== UL31, Protein UL31, Human cytomegalovirus [Q6SWA0] ==

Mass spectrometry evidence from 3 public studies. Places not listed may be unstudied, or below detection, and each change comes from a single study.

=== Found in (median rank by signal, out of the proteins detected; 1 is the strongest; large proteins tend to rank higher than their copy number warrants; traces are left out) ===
* HFFF2 cells (Homo sapiens with Human betaherpesvirus 5)  no. 700 of 6800 (1 study)
* HFFF-TERT fibroblasts (Homo sapiens with Human betaherpesvirus 5)  no. 3400 of 7800 (1 study)

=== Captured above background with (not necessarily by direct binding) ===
* RNA4.9 sense probe vs antisense probe, in lncRNA RAP-MS pull-downs from human foreskin fibroblasts lytically infected with HCMV Toledo: quantified only in RNA4.9 sense (n=2)